**LOC100804300 – UspA domain-containing protein, Glycine max**

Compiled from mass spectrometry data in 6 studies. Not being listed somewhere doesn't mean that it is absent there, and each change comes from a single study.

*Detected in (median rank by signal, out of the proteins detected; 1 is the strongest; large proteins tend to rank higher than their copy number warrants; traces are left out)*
  seed; #71 of 3500 (1 study)
  tofu; #60 of 1300 (1 study)
  miso (microbial community with Glycine max); #59 of 1200 (1 study)
  alternative protein food; #160 of 4300 (1 study)
  tempeh (microbial community with Glycine max); #150 of 1100 (1 study)
  radicle; #410 of 3100 (1 study)
  soy milk; #92 of 160 (1 study)
  root; #1800 of 5500 (1 study)